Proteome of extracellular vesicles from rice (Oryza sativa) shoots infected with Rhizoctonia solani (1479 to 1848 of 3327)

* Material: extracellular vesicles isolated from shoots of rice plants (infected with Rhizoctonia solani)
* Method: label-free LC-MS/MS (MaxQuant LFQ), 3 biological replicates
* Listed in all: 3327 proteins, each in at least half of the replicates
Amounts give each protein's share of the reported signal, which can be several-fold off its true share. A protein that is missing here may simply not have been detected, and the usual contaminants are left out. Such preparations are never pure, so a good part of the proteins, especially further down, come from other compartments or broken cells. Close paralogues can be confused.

1479. Pheophorbide a oxygenase, chloroplastic (PAO)  50 ppm
1480. Hexokinase-3 (HXK3)  50 ppm
1481. Os05g0432700 protein (Os05g0432700)  50 ppm
1482. Os02g0564400 protein (Os02g0564400)  50 ppm
1483. ATP-dependent zinc metalloprotease FTSH 8, mitochondrial (FTSH8)  50 ppm
1484. Os02g0473200 protein (Os02g0473200)  50 ppm
1485. Probable GDP-L-fucose synthase 1 (Os06g0652400)  50 ppm
1486. [RNA-polymerase]-subunit kinase (P0560B06.11)  50 ppm
1487. Os09g0258600 protein (Os09g0258600)  50 ppm
1488. Os03g0721200 protein (Os03g0721200)  50 ppm
1489. indole-3-glycerol-phosphate synthase (Os04g0467700)  50 ppm
1490. Ubiquitin-conjugating enzyme E2 5B (UBC5B)  50 ppm
1491. Calcium-dependent protein kinase 12 (CPK12)  50 ppm
1492. glucan endo-1,3-beta-D-glucosidase (Os07g0510200)  49 ppm
1493. Secretory carrier-associated membrane protein 2 (SCAMP2)  49 ppm
1494. LRR receptor kinase BAK1 (BAK1)  49 ppm
1495. Os01g0707300 protein (Os01g0707300)  49 ppm
1496. non-specific serine/threonine protein kinase (P0034C09.1-2)  49 ppm
1497. Pectin acetylesterase (Os07g0634600)  49 ppm
1498. Os01g0928100 protein (Os01g0928100)  49 ppm
1499. Calcium-dependent protein kinase 28 (CPK28)  49 ppm
1500. Os06g0132400 protein (Os06g0132400)  49 ppm
1501. Probable quinone oxidoreductase (Os03g0101600)  49 ppm
1502. Os05g0467300 protein (Os05g0467300)  49 ppm
1503. Os02g0785800 protein (Os02g0785800)  49 ppm
1504. Os10g0576000 protein (Os10g0576000)  49 ppm
1505. Urease accessory protein G (UREG)  49 ppm
1506. Os12g0126750 protein (Os12g0126750)  48 ppm
1507. Probable inactive methyltransferase Os04g0175900 (Os04g0175900)  48 ppm
1508. Endoglucanase 10 (GLU2)  48 ppm
1509. Malate dehydrogenase, glyoxysomal (Os12g0632700)  48 ppm
1510. non-specific serine/threonine protein kinase (OSJNBb0093M23.7)  48 ppm
1511. Cell division protein ftsZ, putative, expressed (LOC_Os03g44420)  48 ppm, detected in 2 of 3
1512. Coatomer subunit alpha-3 (Os09g0127800)  48 ppm
1513. Ubiquitin carboxyl-terminal hydrolase (Os01g0550100)  48 ppm
1514. Dolichyl-diphosphooligosaccharide--protein glycosyltransferase subunit STT3B (STT3B)  48 ppm
1515. Serine/threonine-protein kinase Nek6 (NEK6)  48 ppm
1516. Os08g0558000 protein (Os08g0558000)  48 ppm, detected in 2 of 3
1517. Fumarylacetoacetase (FAH)  48 ppm
1518. Os05g0542800 protein (Os05g0542800)  48 ppm
1519. Cytosolic invertase 1 (CINV1)  48 ppm
1520. Cysteine synthase (RCS3)  48 ppm
1521. Lactoylglutathione lyase (Os05g0295800)  48 ppm
1522. Guanine nucleotide-binding protein alpha-1 subunit (GPA1)  47 ppm
1523. Os07g0570300 protein (Os07g0570300)  47 ppm
1524. Os08g0156700 protein (Os08g0156700)  47 ppm
1525. Cysteine synthase (Os01g0978100)  47 ppm
1526. Small nuclear ribonucleoprotein Sm D3 (Os02g0102700)  47 ppm
1527. Os06g0155300 protein (Os06g0155300)  47 ppm
1528. Probable cinnamyl alcohol dehydrogenase 1 (CAD1)  47 ppm
1529. Os12g0624100 protein (Os12g0624100)  47 ppm
1530. 26S proteasome regulatory particle triple-A ATPase subunit6 (OsRPT6)  47 ppm
1531. Eukaryotic translation initiation factor 3 subunit L (Os05g0227700)  47 ppm, detected in 2 of 3
1532. Os04g0405100 protein (Os04g0405100)  47 ppm
1533. Os09g0538800 protein (Os09g0538800)  47 ppm
1534. Serine/arginine-rich splicing factor RSZ21A (RSZ21A/RSZ23)  47 ppm
1535. Calcium-dependent protein kinase 4 (CPK4)  47 ppm
1536. Os01g0159200 protein (Os01g0159200)  47 ppm
1537. Serpin-ZXA (Os03g0610650)  47 ppm
1538. Os04g0482800 protein (Os04g0482800)  47 ppm
1539. Serine/threonine protein phosphatase 2A regulatory subunit (OSJNBa0091F23.19)  47 ppm
1540. Os01g0127300 protein (Os01g0127300)  47 ppm
1541. Os07g0510900 protein (Os07g0510900)  46 ppm
1542. Uridine 5'-monophosphate synthase (UMPS1)  46 ppm
1543. Os05g0150800 protein (Os05g0150800)  46 ppm
1544. Copper transporter 5.1 (COPT5.1)  46 ppm
1545. Coatomer subunit zeta (Os03g0856200)  46 ppm
1546. Os10g0442600 protein (Os10g0442600)  46 ppm
1547. Pectate lyase (Os01g0546800)  46 ppm
1548. Mitogen-activated protein kinase kinase 1 (MKK1)  46 ppm
1549. Aspartic proteinase Asp1 (LOC_Os11g08100)  46 ppm
1550. Os04g0591000 protein (Os04g0591000)  46 ppm
1551. NAD(+) diphosphatase (Os06g0141166)  46 ppm
1552. 1-phosphatidylinositol 4-kinase (Os03g0711200)  46 ppm
1553. HIPL1 protein, putative, expressed (LOC_Os03g48540)  46 ppm
1554. Vacuolar protein sorting-associated protein 29 (Os02g0265400)  46 ppm
1555. alanine--glyoxylate transaminase (Os08g0502700)  46 ppm
1556. Os03g0718800 protein (Os03g0718800)  46 ppm
1557. shikimate dehydrogenase (NADP(+)) (Os01g0375200)  46 ppm
1558. Os07g0675000 protein (P0618H09.20-1)  46 ppm
1559. Malvidin galactosylase UGT88C3 (UGT88C3)  45 ppm
1560. Large ribosomal subunit protein uL2cz/uL2cy (rpl2-A)  45 ppm
1561. Os08g0464000 protein (Os08g0464000)  45 ppm
1562. AP-1 complex subunit gamma (Os06g0167100)  45 ppm
1563. 3-methyl-2-oxobutanoate dehydrogenase (2-methylpropanoyl-transferring) (Os07g0170100)  45 ppm
1564. Fatty acyl-CoA reductase (Os04g0354600)  45 ppm
1565. Os02g0616100 protein (Os02g0616100)  45 ppm, detected in 2 of 3
1566. Co-chaperone protein p23 (LOC_Os03g26460)  45 ppm
1567. non-specific serine/threonine protein kinase (Os05g0371600)  45 ppm
1568. Os01g0106400 protein (Os01g0106400)  45 ppm
1569. Expressed protein (LOC_Os03g54910)  45 ppm
1570. tricin synthase (COA1)  45 ppm
1571. UDP-arabinopyranose mutase 3 (UAM3)  45 ppm
1572. Serine/threonine-protein phosphatase PP2A-1 catalytic subunit (PP2A1)  45 ppm
1573. Dihydrolipoamide acetyltransferase component of pyruvate dehydrogenase complex (LOC_Os12g08170)  45 ppm
1574. Serine/threonine-protein phosphatase (Os06g0164100)  45 ppm
1575. Glycolate oxidase 3 (GLO3)  45 ppm
1576. Large ribosomal subunit protein uL16c (rpl16)  45 ppm
1577. Os03g0328000 protein (Os03g0328000)  45 ppm
1578. Os03g0279950 protein (Os03g0279950)  45 ppm
1579. dihydropyrimidinase (P0702B09.41-2)  45 ppm
1580. Os03g0823100 protein (Os03g0823100)  45 ppm
1581. fumarate hydratase (LOC_Os03g21950)  45 ppm
1582. Os12g0157200 protein (LOC_Os12g06100)  45 ppm
1583. Os08g0562600 protein (Os08g0562600)  45 ppm
1584. Os05g0490200 protein (Os05g0490200)  44 ppm
1585. E2 ubiquitin-conjugating enzyme (Os01g0839700)  44 ppm
1586. Calcium-dependent protein kinase 15 (CPK15)  44 ppm
1587. Os06g0142700 protein (Os06g0142700)  44 ppm
1588. Chitinase 1 (Cht1)  44 ppm
1589. non-specific serine/threonine protein kinase (Os06g0557100)  44 ppm
1590. MFP1 attachment factor 1 (LOC_Os03g11060)  44 ppm
1591. Peroxisomal membrane protein 11-5 (PEX11-5)  44 ppm
1592. Os01g0238600 protein (Os01g0238600)  44 ppm
1593. Serine hydroxymethyltransferase (LOC_Os03g52840)  44 ppm
1594. AP complex subunit sigma (LOC_Os12g10560)  44 ppm
1595. Preprotein translocase subunit SECY, chloroplastic (SECY)  44 ppm
1596. Os12g0169000 protein (Os12g0169000)  44 ppm
1597. Os06g0210100 protein (Os06g0210100)  44 ppm
1598. Os09g0356800 protein (Os09g0356800)  44 ppm
1599. DNA replication licensing factor MCM4 (MCM4)  44 ppm, detected in 2 of 3
1600. Os01g0229200 protein (Os01g0229200)  44 ppm
1601. Citrate synthase (Os02g0232400)  44 ppm
1602. Os02g0734800 protein (Os02g0734800)  44 ppm
1603. Os01g0971500 protein (Os01g0971500)  44 ppm
1604. Os05g0190500 protein (Os05g0190500)  43 ppm
1605. Bidirectional sugar transporter SWEET4 (SWEET4)  43 ppm
1606. Calcium-binding protein CBP (CBP)  43 ppm
1607. Abscisic acid receptor PYL10 (PYL10)  43 ppm
1608. Reticulon-like protein (Os07g0142000)  43 ppm
1609. 3-oxoacyl-[acyl-carrier-protein] reductase (Os04g0376300)  43 ppm
1610. Os06g0609600 protein (Os06g0609600)  43 ppm
1611. Abscisic stress-ripening protein 5 (ASR5)  43 ppm
1612. very-long-chain 3-oxoacyl-CoA synthase (Os06g0260500)  43 ppm
1613. Leucine Rich Repeat family protein, expressed (LOC_Os11g43250)  43 ppm
1614. Os02g0530100 protein (Os02g0530100)  43 ppm
1615. Os11g0571900 protein (LOC_Os11g36340)  43 ppm
1616. Defective in cullin neddylation protein (Os06g0233400)  43 ppm
1617. Alpha-amylase isozyme 2A (AMY2A)  43 ppm
1618. Os05g0480400 protein (Os05g0480400)  43 ppm
1619. 40S ribosomal protein S20, putative, expressed (LOC_Os10g08930)  43 ppm
1620. Os04g0129500 protein (Os04g0129500)  43 ppm
1621. COP9 signalosome complex subunit 1, putative, expressed (LOC_Os03g02540)  43 ppm
1622. Expansin-A4 (EXPA4)  43 ppm
1623. Signal recognition particle 54 kDa protein (srp54-1)  43 ppm
1624. 17.9 kDa class I heat shock protein (HSP17.9A)  43 ppm
1625. NADPH--cytochrome P450 reductase 1 (CPR1)  43 ppm
1626. Os12g0568900 protein (LOC_Os12g38120)  43 ppm
1627. Os01g0183000 protein (Os01g0183000)  43 ppm
1628. Superoxide dismutase [Mn], mitochondrial (SODA)  42 ppm
1629. Dihydroorotate dehydrogenase (quinone), mitochondrial (PYRD)  42 ppm
1630. Os03g0189600 protein (LOC_Os03g09020)  42 ppm
1631. Calcium-transporting ATPase (Os02g0176700)  42 ppm
1632. Photosystem I assembly protein Ycf4 (ycf4)  42 ppm
1633. Protochlorophyllide reductase B, chloroplastic (PORB)  42 ppm
1634. Os04g0430700 protein (Os04g0430700)  42 ppm
1635. Os06g0713100 protein (Os06g0713100)  42 ppm
1636. NADH dehydrogenase [ubiquinone] iron-sulfur protein 5 (Os08g0556600)  42 ppm
1637. HECT-type E3 ubiquitin transferase (Os12g0428600)  42 ppm
1638. Acetyltransferase component of pyruvate dehydrogenase complex (Os06g0499900)  42 ppm
1639. Cyclin-dependent kinase C-2 (CDKC-2/CDKA-2/CDKA-1/…)  42 ppm
1640. Os07g0663800 protein (Os07g0663800)  42 ppm
1641. Os08g0548500 protein (Os08g0548500)  42 ppm
1642. Serine/threonine protein kinase OSK3 (OSK3/OSK4)  42 ppm
1643. Pectin acetylesterase (Os04g0602500)  42 ppm
1644. Os02g0504500 protein (Os02g0504500)  42 ppm
1645. Coleoptile phototropism protein 1 (CPT1)  42 ppm
1646. Os05g0182100 protein (Os05g0182100)  42 ppm
1647. Os06g0232000 protein (Os06g0232000)  41 ppm
1648. Endoplasmic reticulum transmembrane protein (Os05g0272900)  41 ppm
1649. Probable cytokinin riboside 5'-monophosphate phosphoribohydrolase LOGL7 (LOGL7)  41 ppm
1650. Os02g0760500 protein (Os02g0760500)  41 ppm
1651. Os03g0143300 protein (Os03g0143300)  41 ppm
1652. non-specific protein-tyrosine kinase (Os01g0899000)  41 ppm
1653. Germin-like protein 8-12 (Os08g0231400)  41 ppm
1654. Os08g0243900 protein (Os08g0243900)  41 ppm
1655. Os05g0579000 protein (Os05g0579000)  41 ppm
1656. Os01g0571166 protein (Os01g0571166)  41 ppm
1657. Os01g0916400 protein (SBP)  41 ppm
1658. Expressed protein (LOC_Os03g64320)  41 ppm
1659. Os09g0422000 protein (Os09g0422000)  41 ppm
1660. Delta-1-pyrroline-5-carboxylate synthase 1 (P5CS1)  41 ppm
1661. Protein disulfide isomerase-like 5-1 (PDIL5-1)  41 ppm
1662. Peptide methionine sulfoxide reductase A2-1 (MSRA2-1)  41 ppm
1663. 1,3-beta-glucan synthase (Os02g0832400)  41 ppm
1664. Expressed protein (LOC_Os12g36180)  40 ppm
1665. Peroxidase (prx88)  40 ppm
1666. non-specific serine/threonine protein kinase (Os02g0743500)  40 ppm
1667. Carboxypeptidase (Os05g0582800)  40 ppm
1668. U2 small nuclear ribonucleoprotein B'' (Os03g0298800)  40 ppm
1669. Os03g0250400 protein (LOC_Os03g14630)  40 ppm
1670. Os08g0532900 protein (Os08g0532900)  40 ppm
1671. Os02g0104500 protein (Os02g0104500)  40 ppm
1672. Signal recognition particle receptor subunit beta (Os08g0524000)  40 ppm
1673. non-specific serine/threonine protein kinase (Os09g0355400)  40 ppm
1674. Os06g0608800 protein (Os06g0608800)  40 ppm
1675. NHP2-like protein 1, putative, expressed (LOC_Os03g13800)  40 ppm
1676. Os06g0169900 protein (Os06g0169900)  40 ppm
1677. Proteasome subunit beta type-3 (PBC1)  40 ppm
1678. SKP1-like protein 1 (SKP1)  40 ppm
1679. Mitogen-activated protein kinase 6 (MPK6)  40 ppm
1680. Os02g0280500 protein (Os02g0280500)  40 ppm
1681. ATP synthase subunit epsilon, mitochondrial (Os08g0250200)  40 ppm
1682. CASP-like protein 2D1 (Os02g0219900)  40 ppm
1683. Probable histone H2A variant 3 (Os03g0743400/Os03g0162200)  39 ppm
1684. Os01g0106300 protein (Os01g0106300)  39 ppm
1685. Os05g0480000 protein (Os05g0480000)  39 ppm
1686. Translation machinery-associated protein 22 (Os01g0195500)  39 ppm
1687. Os02g0119400 protein (Os02g0119400)  39 ppm
1688. Expressed protein (LOC_Os03g06980)  39 ppm
1689. Os08g0512500 protein (Os08g0512500)  39 ppm
1690. ribose-5-phosphate isomerase (Os07g0176900)  39 ppm
1691. CBS domain containing protein, expressed (LOC_Os03g52690)  39 ppm
1692. Os07g0295800 protein (Os07g0295800)  39 ppm
1693. Os07g0632700 protein (Os07g0632700)  39 ppm
1694. non-specific serine/threonine protein kinase (Os12g0235700)  39 ppm
1695. Large ribosomal subunit protein bL17c (LOC_Os03g60100)  39 ppm
1696. Phenylalanine ammonia-lyase (Os12g0520200)  39 ppm
1697. Os10g0412050 protein (Os10g0412050)  39 ppm
1698. Os08g0282000 protein (Os08g0282000)  39 ppm
1699. Os09g0370200 protein (Os09g0370200)  38 ppm
1700. Mitochondrial carnitine/acylcarnitine carrier, putative, expressed (LOC_Os10g42299)  38 ppm
1701. Os06g0121200 protein (Os06g0121200)  38 ppm
1702. Large secreted protein, putative, expressed (LOC_Os10g19880)  38 ppm
1703. NADH:ubiquinone reductase (non-electrogenic) (Os08g0141400)  38 ppm
1704. Expressed protein (LOC_Os11g05290)  38 ppm
1705. EF hand family protein, expressed (LOC_Os10g33680)  38 ppm
1706. Os09g0567366 protein (Os09g0567366)  38 ppm
1707. Probable lipoxygenase 8, chloroplastic (CM-LOX2)  38 ppm
1708. Os01g0924900 protein (Os01g0924900)  38 ppm
1709. Costars family protein (Os03g0690000)  38 ppm
1710. galactinol--sucrose galactosyltransferase (Os06g0172800)  38 ppm
1711. Os01g0856800 protein (Os01g0856800)  38 ppm
1712. Eukaryotic translation initiation factor 3 subunit I (Os05g0256000)  38 ppm
1713. Os06g0590301 protein (Os06g0590301)  38 ppm
1714. Apoptosis inhibitor 5-like protein API5 (API5)  38 ppm
1715. Os01g0141100 protein (Os01g0141100)  38 ppm
1716. Os03g0784400 protein (LOC_Os03g57100)  37 ppm
1717. Os11g0291000 protein (Os11g0291000)  37 ppm
1718. Calcineurin B-like protein 3 (CBL3/CBL2)  37 ppm
1719. Os07g0586200 protein (Os07g0586200)  37 ppm
1720. ESCRT-related protein CHMP1 (CHMP1)  37 ppm
1721. Conserved oligomeric Golgi complex subunit 5 (Os05g0378900)  37 ppm
1722. Dolichol-phosphate mannosyltransferase subunit 1 (LOC_Os03g60939)  37 ppm
1723. Os08g0299200 protein (Os08g0299200)  37 ppm, detected in 2 of 3
1724. Carboxypeptidase (Os07g0656900)  37 ppm
1725. Os01g0571100 protein (Os01g0571100)  37 ppm
1726. Os10g0518800 protein (LOC_Os10g37480)  37 ppm
1727. Os03g0390700 protein (LOC_Os03g27320)  37 ppm, detected in 2 of 3
1728. Os12g0112200 protein (Os12g0112200)  37 ppm
1729. Os12g0204500 protein (LOC_Os12g10320)  37 ppm, detected in 2 of 3
1730. Os01g0793500 protein (Os01g0793500)  37 ppm
1731. G-box binding protein (Os06g0246000)  37 ppm
1732. Os05g0453700 protein (Os05g0453700)  37 ppm
1733. non-specific serine/threonine protein kinase (LOC_Os03g21230)  37 ppm
1734. sulfate adenylyltransferase (LOC_Os03g53230)  37 ppm
1735. tyrosine--tRNA ligase (Os08g0150800)  37 ppm
1736. Os07g0162900 protein (Os07g0162900)  36 ppm
1737. Thioredoxin-like protein HCF164, chloroplastic (Os03g0767500)  36 ppm
1738. Os09g0487500 protein (Os09g0487500)  36 ppm
1739. Os03g0767600 protein (LOC_Os03g55830)  36 ppm
1740. P-type Ca(2+) transporter (Os08g0517200)  36 ppm
1741. 26S proteasome regulatory subunit 6A homolog (TBP1)  36 ppm
1742. Pre-mRNA cleavage factor Im 25 kDa subunit (Os04g0683100)  36 ppm
1743. Os02g0722800 protein (Os02g0722800)  36 ppm
1744. Acyl-coenzyme A oxidase (Os06g0103500)  36 ppm, detected in 2 of 3
1745. Mitochondrial import receptor subunit TOM40, putative, expressed (LOC_Os03g20750)  36 ppm
1746. Gibberellin stimulated transcript related protein 2 (GASR2)  36 ppm
1747. Os05g0567800 protein (Os05g0567800)  36 ppm
1748. Auxin efflux carrier component 1a (PIN1A)  36 ppm
1749. Os09g0542200 protein (Os09g0542200)  36 ppm
1750. Os07g0539100 protein (Os07g0539100)  36 ppm
1751. Trafficking protein particle complex II-specific subunit 120 homolog (TRS120)  36 ppm, detected in 2 of 3
1752. Transmembrane 9 superfamily member (Os08g0555200)  36 ppm
1753. Small ribosomal subunit protein uS5 (Os07g0207400)  36 ppm
1754. Os10g0439600 protein (LOC_Os10g30370)  36 ppm
1755. Os08g0158500 protein (Os08g0158500)  36 ppm
1756. Serine/threonine-protein kinase SAPK7 (SAPK7)  36 ppm
1757. Phosphoribulokinase (Os02g0698000)  36 ppm
1758. Os04g0527800 protein (Os04g0527800)  36 ppm
1759. Homoserine dehydrogenase (LOC_Os12g03190)  36 ppm
1760. Os11g0102600 protein (LOC_Os11g01170)  36 ppm
1761. Nitrate-induced NOI protein, expressed (LOC_Os03g63140)  36 ppm
1762. peptidylprolyl isomerase (Os09g0501850)  36 ppm
1763. Nascent polypeptide-associated complex subunit beta (LOC_Os10g34180)  35 ppm
1764. non-specific serine/threonine protein kinase (Os05g0486100)  35 ppm
1765. Os02g0664200 protein (Os02g0664200)  35 ppm, detected in 2 of 3
1766. Os01g0547000 protein (Os01g0547000)  35 ppm
1767. UMP-CMP kinase 3 (URA6)  35 ppm
1768. Small ribosomal subunit protein RACK1y (RACK1B)  35 ppm
1769. Os09g0542000 protein (Os09g0542000)  35 ppm
1770. Os01g0897800 protein (Os01g0897800)  35 ppm, detected in 2 of 3
1771. Os05g0592500 protein (Os05g0592500)  35 ppm
1772. Eukaryotic translation initiation factor 3 subunit K (TIF3K1)  35 ppm
1773. Os09g0530000 protein (Os09g0530000)  35 ppm
1774. Os12g0178000 protein (Os12g0178000)  35 ppm
1775. 20 kDa chaperonin, chloroplastic (Os06g0196900)  35 ppm
1776. threonine--tRNA ligase (Os08g0295300)  35 ppm
1777. ER membrane protein complex subunit 3 (Os09g0497400)  35 ppm
1778. Beta-amylase (LOC_Os03g22790)  35 ppm
1779. Methylthioribose kinase 1 (MTK1/MTK2)  35 ppm
1780. Os07g0627800 protein (Os07g0627800)  34 ppm
1781. non-specific serine/threonine protein kinase (Os01g0750600)  34 ppm
1782. Os12g0641500 protein (LOC_Os12g44390)  34 ppm
1783. Elongation factor P, putative, expressed (LOC_Os11g02450)  34 ppm
1784. glutathione transferase (Os01g0933900)  34 ppm
1785. Expressed protein (LOC_Os03g64020)  34 ppm, detected in 2 of 3
1786. Glucose-6-phosphate 1-dehydrogenase (Os07g0406300)  34 ppm
1787. Os03g0701000 protein (Os03g0701000)  34 ppm
1788. Citrate synthase (Os02g0194100)  34 ppm
1789. HEAT repeat family protein, expressed (LOC_Os03g12300)  34 ppm
1790. Os03g0717600 protein (LOC_Os03g50850)  34 ppm
1791. Plantacyanin (LOC_Os03g63390)  34 ppm
1792. Os01g0847700 protein (Os01g0847700)  34 ppm, detected in 2 of 3
1793. Os02g0652600 protein (Os02g0652600)  34 ppm
1794. 1-acylglycerol-3-phosphate O-acyltransferase (LOC_Os11g41900)  34 ppm
1795. Nascent polypeptide-associated complex alpha subunit, putative, expressed (LOC_Os03g02960)  34 ppm
1796. Probable dolichyl-diphosphooligosaccharide--protein glycosyltransferase subunit 3 (OST3)  34 ppm
1797. Os06g0121100 protein (Os06g0121100)  34 ppm
1798. AT-hook motif nuclear-localized protein (OsAHL2)  34 ppm
1799. Eukaryotic translation initiation factor 3 subunit G (Os02g0788400)  34 ppm
1800. Os08g0292600 protein (Os08g0292600)  34 ppm
1801. methionine S-methyltransferase (Os05g0105000)  34 ppm
1802. Actin-related protein 2/3 complex subunit 4 (LOC_Os03g63090)  34 ppm
1803. leucine--tRNA ligase (Os09g0503400)  34 ppm
1804. mitogen-activated protein kinase kinase (Os02g0787300)  34 ppm
1805. Dirigent protein (Os12g0174700)  34 ppm
1806. Os01g0850900 protein (Os01g0850900)  33 ppm
1807. Os01g0721900 protein (Os01g0721900)  33 ppm
1808. ATP synthase epsilon chain, chloroplastic (atpE)  33 ppm
1809. Ferredoxin--NADP reductase, leaf isozyme 1, chloroplastic (LFNR1)  33 ppm
1810. Probable aldehyde oxidase 2 (Os03g0790900)  33 ppm
1811. Lysine--tRNA ligase (Os03g0586800)  33 ppm
1812. Beta-fructofuranosidase, insoluble isoenzyme 1 (CIN1)  33 ppm
1813. Glycosyltransferase (LOC_Os11g38650)  33 ppm
1814. Secretory carrier-associated membrane protein 1 (SCAMP1)  33 ppm
1815. Calcium/calmodulin-dependent serine/threonine-protein kinase 1 (CAMK1)  33 ppm
1816. Peroxidase (prx30)  33 ppm
1817. Protein MOTHER of FT and TFL1 homolog 1 (MFT1)  33 ppm, detected in 2 of 3
1818. Elicitor-responsive protein 3 (ERG3)  33 ppm
1819. SNU114 homolog (Os06g0608300)  33 ppm
1820. Os07g0564700 protein (Os07g0564700)  33 ppm
1821. Os02g0806600 protein (Os02g0806600)  33 ppm
1822. Os05g0110100 protein (Os05g0110100)  33 ppm
1823. Os05g0316200 protein (Os05g0316200)  33 ppm
1824. Tetratricopeptide repeat protein 38 (Os03g0689900)  33 ppm, detected in 2 of 3
1825. Isoflavone reductase, putative, expressed (LOC_Os12g16220)  33 ppm
1826. Os07g0688800 protein (Os07g0688800)  33 ppm
1827. Cytochrome P450 93G1 (CYP93G1)  33 ppm, detected in 2 of 3
1828. hydroperoxide dehydratase (SLM1)  33 ppm
1829. protein-synthesizing GTPase (LOC_Os12g07740)  33 ppm
1830. Os07g0691200 protein (Os07g0691200)  32 ppm
1831. Os01g0532200 protein (Os01g0532200)  32 ppm
1832. Os06g0688200 protein (Os06g0688200)  32 ppm, detected in 2 of 3
1833. Os09g0535000 protein (Os09g0535000)  32 ppm
1834. Os08g0379400 protein (Os08g0379400)  32 ppm
1835. Heat shock protein 81-1 (HSP81-1)  32 ppm
1836. Os05g0533100 protein (Os05g0533100)  32 ppm
1837. Phosphoacetylglucosamine mutase (Os07g0195400)  32 ppm
1838. Os08g0203600 protein (Os08g0203600)  32 ppm
1839. Expressed protein (LOC_Os11g29700)  32 ppm
1840. KH domain-containing protein, putative, expressed (LOC_Os10g41440)  32 ppm
1841. Defensin-like protein CAL1 (CAL1)  32 ppm
1842. Phosphatidylserine decarboxylase proenzyme 2 (PSD2)  32 ppm
1843. Calcium-dependent protein kinase 18 (CPK18)  32 ppm
1844. Os04g0682800 protein (Os04g0682800)  32 ppm
1845. ADP-ribosylation factor-like protein 5, putative, expressed (LOC_Os11g37640)  32 ppm
1846. Superoxide dismutase [Cu-Zn], chloroplastic (SODCP)  32 ppm
1847. Os03g0666500 protein (LOC_Os03g46390)  32 ppm
1848. Glyoxalase family protein, expressed (LOC_Os03g45720)  32 ppm